5572478 Vacuolar H+-ATPase V1 sector subunit D in Aedes aegypti [Q1HQU5]

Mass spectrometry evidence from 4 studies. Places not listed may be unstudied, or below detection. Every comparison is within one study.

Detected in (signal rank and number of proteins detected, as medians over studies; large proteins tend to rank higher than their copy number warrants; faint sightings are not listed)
midgut  no. 420 of 2900 (1 study)
larva  no. 270 of 860 (1 study)
adult female  no. 270 of 450 (1 study)
Aag-2 cells (Aedes aegypti with Chikungunya virus)  no. 570 of 1300 (1 study)
testis (Aedes aegypti with Wolbachia pipientis)  no. 1300 of 2400 (1 study)

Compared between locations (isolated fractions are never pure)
Aedes aegypti | early embryo vs testis | quantified only in testis (n=3)